**Pseudomonas putida KT2440 strain 2595 in culture tubes: 24 h versus 8 h of culture (rows 1–212 of 424)**

A Pseudomonas putida strain derived from KT2440, designated 2595, was grown in culture tubes, and whole-cell proteomes taken at 24 hours were compared with those at 8 hours. Tubes differ from deepwell plates in aeration and volume, which can shape how a culture ages. The experiment is part of a project on an isoprenol biosensor.

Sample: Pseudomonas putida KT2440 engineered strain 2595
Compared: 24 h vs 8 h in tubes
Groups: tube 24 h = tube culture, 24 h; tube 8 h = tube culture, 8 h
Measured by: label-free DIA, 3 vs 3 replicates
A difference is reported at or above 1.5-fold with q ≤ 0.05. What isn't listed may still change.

Of 2087 proteins tested, 263 were higher and 161 lower in “tube 24 h” than in “tube 8 h”.

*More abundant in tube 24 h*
PP_4513 (Selenoprotein) [Q88EF2]: 45-fold; cioB (Ubiquinol oxidase subunit II, cyanide insensitive) [Q88E18]: 37-fold; PP_0367 (Pyrroloquinoline quinone biosynthesis protein PqqE) [Q88QW7]: 24-fold; bkdB (2-oxoisovalerate dehydrogenase, lipoamide acyltransferase component) [Q88EQ0]: 20-fold; fadB2x (3-hydroxyacyl-CoA dehydrogenase FadB2x) [Q88KS5]: 18-fold; PP_4836 (Copper chaperone PCu(A)C) [Q88DI9]: 17-fold; PP_2007 (P-47-related protein) [Q88LC8]: 15-fold; PP_3230 (Phosphoribosyl transferase domain protein) [Q88HX3]: 15-fold; PP_2216 (Acyl-CoA dehydrogenase family protein) [Q88KS3]: 14-fold; PP_0354 (CBS domain protein) [Q88QY0]: 14-fold; PP_0536 (Hemerythrin-like domain-containing protein) [Q88QF8]: 13-fold; pcaG (Protocatechuate 3,4-dioxygenase, alpha subunit) [Q88E13]: 12-fold; lpdV (Dihydrolipoyl dehydrogenase) [Q88EP9]: 12-fold; hpd (4-hydroxyphenylpyruvate dioxygenase) [Q88HC7]: 11-fold; fumC-1 (Fumarate hydratase class II) [Q88PA6]: 10-fold; PP_4619 (Maleylacetoacetate isomerase, putative) [Q88E49]: 9.3-fold; PP_4617 (Leucine dehydrogenase) [Q88E51]: 8.8-fold; pcaT (Dicarboxylate MFS transporter) [Q88N38]: 8.6-fold; PP_2006 (Protein OrfX2/OrfX3/P47 domain-containing protein) [Q88LC9]: 8.5-fold; PP_0091 (Lipoprotein, putative) [Q88RN8]: 7.9-fold.
rlmM (Ribosomal RNA large subunit methyltransferase M) [Q88L23]: 6.8-fold; algZ (Alginate biosynthesis transcriptional activator) [Q88EJ2]: 6.7-fold; PP_3290 (Universal stress protein family) [Q88HR3]: 6.4-fold; PP_2745 (Universal stress protein family) [Q88JA4]: 6.3-fold; PP_3156 (Universal stress protein family) [Q88I45]: 6.1-fold; PP_1748 (Osmoprotectant NAGGN system M42 family peptidase) [Q88M27]: 6-fold; PP_5300 (Transcriptional regulator, LysR family) [Q88C83]: 5.9-fold; mdh (Probable malate dehydrogenase) [Q88Q44]: 5.6-fold; PP_4855 (Osmotically-inducible lipoprotein OsmE) [Q88DH0]: 5.5-fold; PP_3291 (Metallo-beta-lactamase family protein) [Q88HR2]: 5.5-fold; katE (Catalase) [Q88RL4]: 5.4-fold; PP_4620 (Fumarylacetoacetase) [Q88E48]: 5.4-fold; PP_1695 (Sodium-solute symporter/sensory box histidine kinase/response regulator, putative) [Q88M79]: 5.3-fold; PP_3289 (Acetyltransferase, GNAT family) [Q88HR4]: 5.2-fold; PP_0383 (Tryptophan 2-monooxygenase, putative) [Q88QV1]: 5-fold; PP_4363 (Sensor histidine kinase/response regulator) [Q88EU0]: 4.9-fold; pcaF (Beta-ketoadipyl CoA thiolase PcaF) [Q88N39]: 4.8-fold; bkdA2 (2-oxoisovalerate dehydrogenase, beta subunit) [Q88EQ1]: 4.7-fold; PP_2381 (Conserved domain protein) [Q88KA9]: 4.7-fold; PP_3288 (Universal stress protein family) [Q88HR5]: 4.6-fold.
mmsA-2 (Methylmalonate semialdehyde dehydrogenase) [Q88E01]: 4.6-fold; bkdA1 (2-oxoisovalerate dehydrogenase, alpha subunit) [Q88EQ2]: 4.4-fold; PP_1775 (Metallo-beta-lactamase family protein) [Q88M01]: 4.4-fold; PP_1865 (ISPpu8, transposase) [Q877V8]: 4.3-fold; PP_3834 (non-specific serine/threonine protein kinase) [Q88G91]: 4.3-fold; PP_2247 (Endoribonuclease, putative) [Q88KP3]: 4.3-fold; ndh (NADH dehydrogenase) [Q88Q70]: 4.2-fold; lctP (L-lactate transporter) [Q88DT4]: 4.2-fold; fadAx (3-ketoacyl-CoA thiolase) [Q88KS4]: 4.2-fold; PP_4737 (D-lactate dehydrogenase, putative) [Q88DT2]: 4.1-fold; PP_4421 (Aminotransferase, class III) [Q88EN3]: 4-fold; mcpP (Methyl-accepting chemotaxis protein McpP) [Q88IY8]: 4-fold; PP_1849 (Uncharacterized protein) [Q88LS9]: 3.9-fold; PP_3232 (Acetyltransferase, GNAT family) [Q88HX1]: 3.9-fold; PP_3071 (Acetoacetyl-CoA synthetase, putative) [Q88IC8]: 3.9-fold; PP_4734 (Transcriptional regulator, GntR family) [Q88DT5]: 3.9-fold; PP_3236 (Lipoprotein OprI, putative) [Q88HW7]: 3.8-fold; lldD (L-lactate dehydrogenase) [Q88DT3]: 3.8-fold; PP_3402 (DUF1652 domain-containing protein) [Q88HF7]: 3.8-fold; PP_3598 (gamma-glutamyl-gamma-aminobutyrate hydrolase) [Q88GW9]: 3.8-fold.
PP_3563 (SCP domain-containing protein) [Q88H02]: 3.7-fold; PP_1661 (Dehydrogenase subunit, putative) [Q88MB3]: 3.7-fold; PP_4032 (Outer membrane lipoprotein Blc, putative) [Q88FQ5]: 3.6-fold; PP_2526 (Integral membrane protein) [Q88JX1]: 3.6-fold; PP_3237 (Universal stress protein family) [Q88HW6]: 3.6-fold; PP_1660 (Sorbitol dehydrogenase) [Q88MB4]: 3.6-fold; pobA (4-hydroxybenzoate hydroxylase) [Q88H28]: 3.5-fold; cioA (Ubiquinol oxidase subunit I, cyanide insensitive) [Q88E17]: 3.5-fold; mmsB (3-hydroxyisobutyrate dehydrogenase) [Q88E02]: 3.4-fold; PP_3097 (Type VI secretion system baseplate subunit TssF) [Q88IA2]: 3.4-fold.

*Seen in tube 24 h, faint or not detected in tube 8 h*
PP_2793 (Acyl-CoA dehydrogenase family protein) [Q88J56]: 3/3 replicates; PP_0201 (YbaK/aminoacyl-tRNA synthetase-associated domain-containing protein) [Q88RD1]: 3/3 replicates; PP_0353 (Exonuclease) [Q88QY1]: 3/3 replicates; PP_4220 (Non-ribosomal peptide synthetase domain protein, putative) [Q88F78]: 3/3 replicates; pvdE (Pyoverdine ABC export system, permease/ATP-binding protein) [Q88F82]: 3/3 replicates; PP_3796 (L-ornithine N5-oxygenase) [Q88GC8]: 3/3 replicates; PP_3294 (Universal stress protein family) [Q88HQ9]: 3/3 replicates; fpvA (Outer membrane ferripyoverdine receptor) [Q88F81]: 3/3 replicates; PP_4222 (SyrP protein, putative) [Q88F76]: 3/3 replicates; PP_2792 (DUF6285 domain-containing protein) [Q88J57]: 3/3 replicates; PP_1272 (Multidrug efflux MFS membrane fusion protein, putative) [Q88NE0]: 3/3 replicates; PP_3814 (Polyamine ABC transporter, periplasmic polyamine-binding protein) [Q88GB0]: 3/3 replicates; PP_3148 (Glutamine synthetase, putative) [Q88I53]: 3/3 replicates; PP_3238 (Transcriptional regulator PyrR, putative) [Q88HW5]: 3/3 replicates; PP_3444 (Glyoxalase family protein) [Q88HB6]: 3/3 replicates; gcdH (Glutaryl-CoA dehydrogenase) [Q88RH2]: 3/3 replicates.
PP_4218 (Lipase/esterase family protein) [Q88F80]: 3/3 replicates; PP_2887 (Catalase-related peroxidase) [Q88IW2]: 3/3 replicates; PP_3404 (AB hydrolase-1 domain-containing protein) [Q88HF5]: 3/3 replicates; wecB (UDP-N-acetylglucosamine 2-epimerase) [Q88LW6]: 3/3 replicates; PP_1864 (YjiS-like domain-containing protein) [Q88LR4]: 3/3 replicates; PP_3147 (Periplasmic polyamine-binding protein, putative) [Q88I54]: 3/3 replicates; PP_3292 (Uncharacterized protein) [Q88HR1]: 3/3 replicates; PP_1273 (Multidrug efflux MFS outer membrane protein, putative) [Q88ND9]: 3/3 replicates; PP_2569 (Metabolite MFS transporter, MHS family) [Q88JS8]: 3/3 replicates; pfpI (Protease PfpI) [Q88JC4]: 3/3 replicates; PP_2326 (Universal stress protein family) [Q88KG4]: 3/3 replicates; PP_4839 (Membrane protein, putative) [Q88DI6]: 3/3 replicates; queE (7-carboxy-7-deazaguanine synthase) [Q88NI4]: 3/3 replicates; PP_3651 (Sensor histidine kinase/response regulator) [Q88GR7]: 3/3 replicates; PP_4575 (Urea amidolyase-related protein) [Q88E91]: 3/3 replicates; PP_0565 (IPP isomerase type 1 family protein) [Q88QC9]: 3/3 replicates.
kup (Probable potassium transport system protein Kup) [Q88NK7]: 3/3 replicates; PP_1269 (Universal stress protein family) [Q88NE3]: 3/3 replicates; PP_2018 (BNR domain protein) [Q88LB7]: 3/3 replicates; PP_4562 (Uncharacterized protein) [Q88EA4]: 3/3 replicates; PP_4214 (Aminotransferase, class V) [Q88F84]: 3/3 replicates; PP_2197 (Lipoprotein) [Q88KU2]: 3/3 replicates; PP_3767 (Uncharacterized protein) [Q88GF7]: 3/3 replicates; cpdA (3',5'-cyclic adenosine monophosphate phosphodiesterase CpdA) [Q88DB0]: 3/3 replicates; PP_2019 (Membrane protein, putative) [Q88LB6]: 3/3 replicates; PP_2368 (Oxidoreductase, aldo/keto reductase family) [Q88KC2]: 3/3 replicates.

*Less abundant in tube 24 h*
PP_1792 (Glycosyl transferase, group 2 family protein) [Q88LY4]: 52-fold; PP_1246 (Conserved domain protein) [Q88NG3]: 22-fold; PP_3783 (Syringomycin biosynthesis enzyme 2) [Q88GE1]: 15-fold; PP_3777 (Methyltransferase domain-containing protein) [Q88GE7]: 12-fold; PP_3379 (Epimerase KguE, putative) [Q88HH8]: 11-fold; bioB (Biotin synthase) [Q88QX2]: 11-fold; alr (Broad specificity amino-acid racemase) [Q88GJ9]: 10-fold; PP_0563 (Response regulator) [Q88QD1]: 10-fold; PP_2052 (Hydrolase, haloacid dehalogenase-like family) [Q88L83]: 9.3-fold; PP_4669 (OmpA family protein) [Q88DZ9]: 9.1-fold; PP_1789 (Hydrolase, haloacid dehalogenase-like family) [Q88LY7]: 9-fold; PP_0695 (Uncharacterized protein) [Q88Q03]: 8.7-fold; purN (Phosphoribosylglycinamide formyltransferase) [Q88MB0]: 8.7-fold; braG (Branched-chain amino acid ABC transporter, ATP-binding protein) [Q88NR8]: 8.3-fold; ftsK (DNA translocase FtsK) [Q88FS8]: 7.7-fold; PP_1078 (ABC transporter, ATP-binding protein, putative) [Q88NX5]: 7.3-fold; PP_3383 (Gluconate dehydrogenase, putative) [Q88HH5]: 6.9-fold; PP_2037 (Aldolase, putative) [Q88L98]: 6.8-fold; kguK (2-ketogluconate kinase) [Q88HH9]: 6.4-fold; PP_3610 (DNA alkylation repair protein) [Q88GV7]: 6-fold; fruA (Phosphotransferase system, fructose-specific IIBC component) [Q88PQ3]: 5.9-fold; rpoS (RNA polymerase sigma factor RpoS) [Q88ME8]: 5.8-fold; cspA-1 (Cold shock protein CspA) [Q88MP8]: 5.7-fold; PP_3637 (Sulfonate ABC transporter, ATP-binding protein, putative) [Q88GT1]: 5.5-fold; PP_1959 (Uncharacterized protein) [Q88LH3]: 5.2-fold; htpX (Protease HtpX) [Q88LQ8]: 5-fold; fliF (Flagellar M-ring protein) [Q88ET4]: 4.9-fold; cadA-2 (Cadmium translocating P-type ATPase) [Q88CP1]: 4.8-fold.
PP_0884 (Dipeptide ABC transporter, periplasmic peptide-binding protein) [Q88PG6]: 4.7-fold; PP_3786 (Aminotransferase) [Q88GD8]: 4.5-fold; PP_3931 (Transporter, sodium/sulfate symporter family) [Q88FZ5]: 4.4-fold; PP_1747 (UPF0270 protein PP_1747) [Q88M28]: 4.4-fold; dctA (C4-dicarboxylate transport protein) [Q88NL9]: 4.3-fold; copA (Copper resistance protein A) [Q88C03]: 4.2-fold; PP_2936 (ABC transporter, ATP-binding protein) [Q88IR3]: 4.1-fold; folK-2 (2-amino-4-hydroxy-6-hydroxymethyldihydropteridine pyrophosphokinase) [Q88DX0]: 3.8-fold; PP_2323 (Conserved domain protein) [Q88KG7]: 3.7-fold; PP_2874 (Uncharacterized protein) [Q88IX5]: 3.6-fold; motA (Flagellar motor protein MotA) [Q88EW6]: 3.5-fold; fruK (Phosphofructokinase) [Q88PQ4]: 3.4-fold; PP_4377 (Flagellin FlaG, putative) [Q88ES6]: 3.4-fold; PP_4100 (Transcriptional regulator, Cro/CI family) [Q88FJ5]: 3.3-fold; PP_4966 (Transcriptional regulator, ArsR family) [Q88D61]: 3.3-fold; kguD (2-ketogluconate 6-phosphate reductase) [Q88HI1]: 3-fold; PP_2016 (DUF2797 domain-containing protein) [Q88LB9]: 3-fold; argC2 (N-acetyl-gamma-glutamyl-phosphate reductase 2) [P59308]: 3-fold; PP_2170 (Chorismate mutase family protein) [Q88KW9]: 2.9-fold; PP_2182 (ProQ/FinO domain-containing protein) [Q88KV7]: 2.9-fold; PP_0693 (Chromosome partitioning protein ParA) [Q88Q05]: 2.9-fold; rbsR (Ribose operon repressor) [Q88K35]: 2.8-fold; PP_0852 (Transcriptional regulator, Cro/CI family) [Q88PJ8]: 2.8-fold; lpxB (Lipid-A-disaccharide synthase) [Q88MG7]: 2.8-fold; oprJ (Outer membrane protein OprJ) [Q88J30]: 2.8-fold; PP_3785 (Uncharacterized protein) [Q88GD9]: 2.7-fold; PP_0294 (Glycine betaine/L-proline ABC transporter, ATP-binding subunit) [Q88R40]: 2.7-fold; lipA (Lipoyl synthase) [Q88DM5]: 2.7-fold.
PP_5353 (Tim44-like domain-containing protein) [Q88C30]: 2.7-fold; PP_5389 (Isoprenylcysteine carboxyl methyltransferase) [Q88BZ4]: 2.7-fold; PP_3781 (Oxygen-independent Coproporphyrinogen III oxidase family protein) [Q88GE3]: 2.6-fold; ptxS (HTH-type transcriptional regulator PtxS) [Q88HH7]: 2.6-fold; uhpA (DNA-binding response regulator UhpA) [Q88QS8]: 2.5-fold; oprG (Outer membrane protein OprG) [Q88QI8]: 2.5-fold; PP_3384 (Gluconate 2-dehydrogenase gamma subunit) [Q88HH4]: 2.4-fold; PP_3382 (Gluconate dehydrogenase cytochrome c subunit, putative) [Q88HH6]: 2.4-fold; trpB (Tryptophan synthase beta chain) [Q88RP6]: 2.4-fold; PP_2036 (Dihydrodipicolinate synthase, putative) [Q88L99]: 2.4-fold; PP_4396 (Flagellar biosynthesis protein FlgN) [Q88EQ7]: 2.4-fold; PP_5378 (Cytochrome c family protein) [Q88C05]: 2.4-fold; trpA (Tryptophan synthase alpha chain) [Q88RP7]: 2.4-fold; benA (Benzoate dioxygenase, alpha subunit) [Q88I40]: 2.3-fold.

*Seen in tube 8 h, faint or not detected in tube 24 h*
PP_3692 (RecF/RecN/SMC N-terminal domain-containing protein) [Q88GM9]: 3/3 replicates; ilvA-1 (L-threonine dehydratase) [Q88HB4]: 3/3 replicates; phaG ((R)-3-hydroxydecanoyl-ACP:CoA transacylase) [O85207]: 3/3 replicates; PP_1212 (Conserved domain protein) [Q88NJ5]: 3/3 replicates; PP_1793 (Glycosyl transferase, group 2 family protein) [Q88LY3]: 3/3 replicates; PP_1020 (Putative glucose-6-phosphate 1-epimerase) [Q88P33]: 3/3 replicates; PP_0251 (Phosphatidic acid phosphatase type 2/haloperoxidase domain-containing protein) [Q88R82]: 3/3 replicates; rarD-3 (RarD protein) [Q88GE8]: 3/3 replicates; PP_4804 (Lipoprotein, rare lipoprotein A family) [Q88DM1]: 3/3 replicates; PP_1400 (Dicarboxylate MFS transporter) [Q88N16]: 3/3 replicates; PP_3631 (Signal transduction protein) [Q88GT6]: 3/3 replicates; PP_1921 (Restriction endonuclease type IV Mrr domain-containing protein) [Q88LL0]: 3/3 replicates; PP_4177 (Pirin family protein) [Q88FC1]: 3/3 replicates; PP_3779 (Transcriptional regulator, LysR family) [Q88GE5]: 3/3 replicates; PP_0673 (Uncharacterized protein) [Q88Q25]: 3/3 replicates; dnaQ (DNA polymerase III, epsilon subunit) [Q88FF6]: 3/3 replicates; speB (Agmatinase) [Q88KU3]: 3/3 replicates; PP_3174 (Oxidoreductase, putative) [Q88I28]: 3/3 replicates; PP_2220 (C4-type zinc finger protein, DksA/TraR family) [Q88KS0]: 3/3 replicates; PP_3377 (2-ketogluconate transporter, putative) [Q88HI0]: 3/3 replicates; PP_2389 (YqcI/YcgG family protein) [Q88KA1]: 3/3 replicates; hmp (Flavohemoprotein) [Q88PP0]: 3/3 replicates; PP_2450 (GTP pyrophosphokinase) [Q88K42]: 3/3 replicates; PP_4897 (N-acetylmuramoyl-L-alanine amidase) [Q88DD0]: 3/3 replicates; PP_3239 (Tn4652, cointegrate resolution protein T, putative) [Q88HW4]: 3/3 replicates; PP_1313 (Transcriptional regulator, AraC family) [Q88N99]: 3/3 replicates; PP_1598 (Zinc metalloprotease) [Q88MH3]: 3/3 replicates; PP_4983 (Flavin-containing monamine oxidase family protein) [Q88D45]: 3/3 replicates; PP_2159 (Copper-binding protein, plastocyanin/azurin family) [Q88KY0]: 3/3 replicates.
PP_5390 (DUF2933 domain-containing protein) [Q88BZ3]: 3/3 replicates.

The cyanide-insensitive ubiquinol oxidase subunit CioB rises sharply at 24 h, and several pyoverdine siderophore proteins (PvdE, the FpvA receptor, an L-ornithine N5-oxygenase) are detected only at 24 h, pointing to tighter oxygen or iron supply in the older culture. Branched-chain amino acid breakdown enzymes, including BkdB, LpdV and a leucine dehydrogenase, also increase.